Title: Abl2 – Tyrosine-protein kinase ABL2 in Mus musculus [Q4JIM5]

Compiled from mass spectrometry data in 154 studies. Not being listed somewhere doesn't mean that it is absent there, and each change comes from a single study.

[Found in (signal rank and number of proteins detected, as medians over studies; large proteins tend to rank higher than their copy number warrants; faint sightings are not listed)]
  olfactory bulb	rank 1400 of 4800 (2 studies, 1300 to 1400)
  ML-1 cells	rank 2200 of 7000 (1 study)
  spermatogonia	rank 2100 of 5900 (2 studies, 1300 to 2900)
  striatum	rank 2100 of 5700 (7 studies, 1600 to 4200)
  dentate gyrus	rank 2000 of 4700 (1 study)
  frontal cortex	rank 2200 of 5400 (2 studies, 1600 to 2800)
  E0771 cells	rank 2500 of 6000 (1 study)
  mini-oocytes	rank 2500 of 6000 (1 study)
  midbrain	rank 2400 of 5100 (1 study)
  cortical neurons	rank 2700 of 6000 (5 studies, 1300 to 4000)
  brain	rank 2800 of 6600 (21 studies, middle half 2200 to 3500)
  pluripotent stem cells	rank 2900 of 7000 (1 study)
  thalamus	rank 3300 of 8800 (1 study)
  cerebral cortex	rank 2900 of 6700 (6 studies, 2000 to 4000)
  hippocampus	rank 2600 of 5300 (21 studies, middle half 2400 to 3000)
  Hepa 1-6 cells	rank 3200 of 7800 (1 study)
  spermatocytes	rank 3100 of 7000 (1 study)
  late 2-cell embryo	rank 2800 of 5200 (2 studies, 2500 to 3000)
  primary neurons	rank 3800 of 9200 (1 study)
  full-grown oocytes	rank 2600 of 4200 (1 study)
  NIH-3T3 cells	rank 3200 of 6200 (2 studies, 2200 to 4100)
  hippocampal neurons	rank 3500 of 7300 (2 studies, 2600 to 4300)
  late 1-cell embryo	rank 2900 of 5200 (2 studies, 2700 to 3200)
  prefrontal cortex	rank 3200 of 6200 (3 studies, 3000 to 3600)
  oocytes	rank 2500 of 3700 (3 studies, 2400 to 2600)
  cultured hippocampal neurons	rank 2900 of 4400 (1 study)
  cancer-associated fibroblasts	rank 3300 of 5500 (1 study)
  RAW264.7 cells	rank 3300 of 5500 (2 studies, 2500 to 4100)
  hypothalamus	rank 3500 of 6300 (5 studies, 1400 to 3900)
  head	rank 3400 of 5800 (1 study)
  nucleus accumbens	rank 3300 of 5400 (1 study)
  embryonic stem cells	rank 3500 of 6100 (11 studies, middle half 3100 to 4000)
  embryo	rank 3300 of 5400 (2 studies, 3000 to 3700)
  cortical neurons (Mus musculus with West Nile virus)	rank 3200 of 4800 (1 study)
  MIN6 cells	rank 4200 of 8300 (1 study)
  Th2 cells	rank 4000 of 7200 (1 study)
  immortalized bone marrow-derived macrophages	rank 3700 of 6300 (1 study)
  immortalized macrophages	rank 3300 of 4900 (1 study)
  MII oocytes	rank 3400 of 5200 (2 studies, 3200 to 3700)
  BMA3.1A7 cells	rank 3600 of 5500 (1 study)
  CGR8 cells	rank 3800 of 6000 (1 study)
  N9 microglia	rank 3900 of 6300 (1 study)
  gastruloids	rank 3500 of 5000 (1 study)
  J774A.1 cells	rank 3900 of 5900 (1 study)
  NSC-34 cells	rank 4100 of 6300 (1 study)
  cerebellum	rank 4300 of 6900 (3 studies, 2400 to 4700)
  BV-2 cells	rank 4700 of 8100 (1 study)
  retina	rank 4500 of 7300 (1 study)
  embryonic fibroblasts	rank 4300 of 6800 (9 studies, middle half 3500 to 4800)
  glomeruli	rank 5200 of 9700 (1 study)
  kidney tubules	rank 4300 of 6600 (1 study)
  neuroblastoma tumor	rank 4900 of 8200 (2 studies, 4200 to 5500)
  IMG microglial cells	rank 4900 of 8300 (1 study)
  kidney	rank 4400 of 6800 (3 studies, 3700 to 4600)
  cortex	rank 4400 of 6700 (1 study)
  MH22a cells	rank 4400 of 6300 (1 study)
  embryo head	rank 4800 of 7400 (1 study)
  round spermatids	rank 4700 of 7000 (1 study)
  lung fibroblasts	rank 4700 of 7100 (1 study)
  podocytes	rank 4800 of 7400 (1 study)
  lung	rank 5600 of 9700 (1 study)
  pancreas	rank 5100 of 7900 (1 study)
  forebrain	rank 5000 of 7600 (1 study)
  cultured microglia	rank 4800 of 7000 (1 study)
  hepatoma cells	rank 5500 of 8600 (1 study)
  anterior presomitic mesoderm	rank 5300 of 7800 (1 study)
  spinal cord stem cell cultures	rank 5300 of 7700 (1 study)
  somites	rank 5400 of 7800 (1 study)

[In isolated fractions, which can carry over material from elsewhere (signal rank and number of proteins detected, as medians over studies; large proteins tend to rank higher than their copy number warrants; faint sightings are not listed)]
  brain, synaptoneurosomes	rank 1100 of 4300 (1 study)
  cerebral cortex, synaptoneurosomes	rank 2100 of 8600 (1 study)

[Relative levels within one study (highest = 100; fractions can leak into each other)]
  brain 100, liver 53, kidney 45
  hippocampus 100, cerebral cortex 79, cerebellum 50
  brain 100, liver 36, kidney 36
  hippocampus 100, olfactory bulb 91, septum 82, frontal cortex 75, down to cerebellum 38

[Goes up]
  primary B cells from mouse lymph nodes; activated vs naive: 17× (n=3)
  CD19+ B cells sorted from lymph nodes of adult C57BL/6 mice; LPS and IL-4 (24 h) vs naive: 1.9× (n=3)
  primary CD4+ T cells from mice transduced with a Foxk1 vector vs primary CD4+ T cells from mice transduced with an empty vector; FOXK1 overexpression vs empty vector, both activated with CD3/CD28 for 24 h: 1.6× (n=4)
  primary CD4+ T cells from mice transduced with an empty vector; CD3/CD28 activation for 48 h vs non-stimulated, empty vector: 1.5× (n=4)

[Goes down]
  mouse embryonic fibroblasts and early iPSC colonies during reprogramming with Yamanaka factors; CYLD-deficient vs wild-type, day 3 of reprogramming: 2.1× (n=3)
  mouse embryonic fibroblasts and early iPSC colonies during reprogramming with Yamanaka factors; CYLD-deficient vs wild-type, day 4 of reprogramming: 1.8× (n=3)
  immortalized mouse macrophages (wild type); LPS (6 h) vs untreated: 1.9× (n=3)
  immortalized mouse macrophages with CRISPR MARCKS knockout; LPS (6 h) vs untreated, in MARCKS knockout cells: 2.2× (n=3)
  immortalized mouse macrophages with CRISPR MARCKS knockout; LPS (24 h) vs untreated, in MARCKS knockout cells: 2.1× (n=3)
  kidney of C57BL/6J mice; 4 weeks vs 1 week of age: 2× (n=10)
  oocytes isolated from mouse ovaries; postnatal day 10 vs day 5: 1.6× (n=6)
  mouse RAW264.7 macrophage cell line; IFN-γ and LPS (24 h) vs untreated: 4.7× (n=3, technical repeats)

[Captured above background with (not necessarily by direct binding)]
  streptavidin pull-downs of V5-FZD4-BioID from mouse bEnd.3 brain endothelial cells vs streptavidin pull-downs of GFP-BioID from mouse bEnd.3 brain endothelial cells; FZD4-BioID pull-down vs GFP-BioID pull-down: 3.4× (n=2)
  streptavidin pull-downs of TurboID-biotinylated proteins from hippocampus-cortex of adult C57BL/6J mice expressing TurboID in neurons after 5 days of biotin in drinking water; BIN1 isoform 1-TurboID vs cytosolic TurboID proximity labeling: 2.1× (n=9)
  streptavidin pull-downs from somatosensory cortex of Tlx3-Cre mice (layer 5 IT neurons); PSD-targeted TurboID vs no TurboID: 2.1× (n=2)
  streptavidin pull-downs from somatosensory cortex of Sim1-Cre mice (layer 5 PT neurons); PSD-targeted TurboID vs no TurboID: 2.3× (n=2)

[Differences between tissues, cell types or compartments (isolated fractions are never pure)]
  Mus musculus; cerebellum vs frontal cortex: 2× lower (n=8)
  Mus musculus; kidney vs brain: 2.2× lower (n=2)
  Mus musculus; kidney vs brain: 2.9× lower (n=2)
  Mus musculus; liver vs brain: 1.9× lower (n=2)
  Mus musculus; liver vs brain: 2.8× lower (n=2)

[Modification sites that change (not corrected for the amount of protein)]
  S621 phosphorylation (Q4JIM5): 3T3-L1 adipocytes differentiated in culture from fibroblasts; BCNU and auranofin (2 h) vs untreated, both stimulated with insulin: 1.7× lower (n=4)
  S621 phosphorylation (Q4JIM5): mouse 3T3-L1 adipocytes differentiated in culture; insulin (100 nM, 10 min) vs no insulin, in control cells: 1.6× lower (n=6)
  S621 phosphorylation (Q4JIM5): mouse 3T3-L1 adipocytes differentiated in culture; dexamethasone vs untreated, both unstimulated: 1.7× lower (n=4)
  S621 phosphorylation (Q4JIM5): left ventricle tissue of adult mice; enalapril and metoprolol vs saline, in sham-operated mice: 1.8× higher (n=6)
  S621 phosphorylation (Q4JIM5): hippocampus of 4-week-old mice; TrkC D240A;D242A knock-in vs wild type: 1.4× higher (n=4)
  S621 phosphorylation (Q4JIM5): mouse NIH3T3 cell clones stably expressing human Erk1; day 3 vs day 1 after plating, Erk1 R84H: 7.4× lower (n=3)
  S621 phosphorylation (Q4JIM5): mouse NIH3T3 cell clones stably expressing human Erk1; day 3 vs day 1 after plating, Erk1 R84S: 3.8× lower (n=3)
  S632 phosphorylation (Q4JIM5): mouse Ba/F3 pro-B cells expressing JAK2 V617F; Ybx1 shRNA knockdown vs non-targeting shRNA: 1.7× higher (n=4)
  S632 phosphorylation (Q4JIM5): cultured hippocampal neurons from mouse embryos (DIV21); high KCl (56 mM, 5 min) vs low KCl (5.6 mM, 5 min): 1.9× lower (n=4)
  S632 phosphorylation (Q4JIM5): quiescent primary lung fibroblasts from mice, grown to confluence in culture; 450 mOsm/l medium vs 350 mOsm/l control, both at 37 °C: 1.4× higher (n=2)
  S632 phosphorylation (Q4JIM5): mouse NMuMG mammary epithelial cells stably expressing the indicated construct; Fgfr2 lacking exon 18 overexpression vs GFP: 1.7× higher (n=4)
  S632 phosphorylation (Q4JIM5): striatum of mice; low dose SKF vs vehicle: quantified only in vehicle (n=4)
  S656 phosphorylation (Q4JIM5): mouse embryonic stem cells grown in SILAC medium; cisplatin (5 µM, 4 h) vs untreated: 3.9× lower (n=6)
  S785 phosphorylation (Q4JIM5): mouse Ba/F3 pro-B cells expressing JAK2; JAK2 V617F vs wild-type JAK2, both untreated: 2.6× higher (n=4)
  S788 phosphorylation (Q4JIM5): Erk1-knockout, Erk2-null mouse embryonic stem cells expressing analogue-sensitive Erk2 Q103A and inducible cRAF-ErT2; 4OHT induction of cRAF-ErT2 (2 h) vs non-induced, both with DMSO: 1.5× higher (n=3)
  S819 phosphorylation (Q4JIM5): mouse 3T3-L1 adipocytes differentiated in culture; dexamethasone vs untreated, both unstimulated: 4.9× higher (n=4)
  S819 phosphorylation (Q4JIM5): mouse Ba/F3 pro-B cells expressing JAK2; JAK2 V617F vs wild-type JAK2, both untreated: 2× higher (n=4)
  S819 phosphorylation (Q4JIM5): mouse Ba/F3 pro-B cells expressing JAK2; ruxolitinib and EPO vs EPO alone, wild-type JAK2: 4.2× lower (n=4)
  S819 phosphorylation (Q4JIM5): quiescent primary lung fibroblasts from mice, grown to confluence in culture; 32 °C vs 37 °C, both in 350 mOsm/l medium: 1.7× lower (n=2)
  S822 phosphorylation (Q4JIM5): mouse 3T3-L1 adipocytes differentiated in culture; insulin (100 nM, 10 min) vs no insulin, in control cells: 3.5× higher (n=6)
  S822 phosphorylation (Q4JIM5): mouse 3T3-L1 adipocytes differentiated in culture; insulin (100 nM, 10 min) vs no insulin, in MPQ-treated cells: quantified only in MPQ insulin (n=4)
  S822 phosphorylation (Q4JIM5): mouse 3T3-L1 adipocytes differentiated in culture; dexamethasone vs untreated, both insulin-stimulated: 1.6× higher (n=4)
  S822 phosphorylation (Q4JIM5): mouse 3T3-L1 adipocytes differentiated in culture; dexamethasone vs untreated, both unstimulated: 5.1× higher (n=4); this study has 2 more such comparisons
  S822 phosphorylation (Q4JIM5): mouse Ba/F3 pro-B cells expressing JAK2; ruxolitinib and EPO vs EPO alone, wild-type JAK2: 6.2× lower (n=4)
  S822 phosphorylation (Q4JIM5): mouse Ba/F3 pro-B cells expressing JAK2 V617F; MEK inhibitor vs DMSO: 1.7× lower (n=4)
  S822 phosphorylation (UID79725): mouse IB10 embryonic stem cells; 0.1 Gy X-rays vs unirradiated, 24 h after irradiation: 1.8× lower (n=6)
  S822 phosphorylation (Q4JIM5): quiescent primary lung fibroblasts from mice, grown to confluence in culture; 32 °C vs 37 °C, both in 350 mOsm/l medium: 1.4× lower (n=2)
  S936 phosphorylation (Q4JIM5): mouse 3T3-L1 adipocytes differentiated in culture; insulin (100 nM, 10 min) vs no insulin, in control cells: 11× higher (n=6)
  S936 phosphorylation (Q4JIM5): mouse 3T3-L1 adipocytes differentiated in culture; insulin (100 nM, 10 min) vs no insulin, in MPQ-treated cells: quantified only in MPQ insulin (n=4)
  S936 phosphorylation (Q4JIM5): mouse 3T3-L1 adipocytes differentiated in culture; chronic insulin vs untreated, both insulin-stimulated: 2.6× lower (n=4)
  S936 phosphorylation (Q4JIM5): mouse 3T3-L1 adipocytes differentiated in culture; antimycin A vs untreated, both insulin-stimulated: 2.6× lower (n=4)
  S936 phosphorylation (Q4JIM5): mouse NMuMG mammary epithelial cells stably expressing the indicated construct; Fgfr2 lacking exon 18 overexpression vs GFP: 1.9× higher (n=4)
  S936 phosphorylation (Q4JIM5): mouse NMuMG mammary epithelial cells stably expressing the indicated construct; Fgfr2 lacking exon 18 fused to Bicc1 vs full-length Fgfr2 fused to Bicc1: 2× higher (n=3)
  T755 phosphorylation (Q4JIM5): cultured hippocampal neurons from mouse embryos (DIV21); high KCl (56 mM, 5 min) vs low KCl (5.6 mM, 5 min): 1.6× lower (n=4)
  Y231 phosphotyrosine (Q4JIM5): mouse NMuMG mammary epithelial cells stably expressing the indicated construct; Fgfr2 lacking exon 18 vs full-length Fgfr2: 2× lower (n=3)
  Y439 phosphorylation (Q4JIM5): hippocampus of adult male C57BL/6N mice; pilocarpine-induced status epilepticus vs mock treatment, both 4 h after, diazepam given to both: 1.5× higher (n=4)
  Y439 phosphotyrosine (Q4JIM5): mouse NMuMG mammary epithelial cells stably expressing the indicated construct; Fgfr2 lacking exon 18 vs full-length Fgfr2: 3.7× lower (n=3)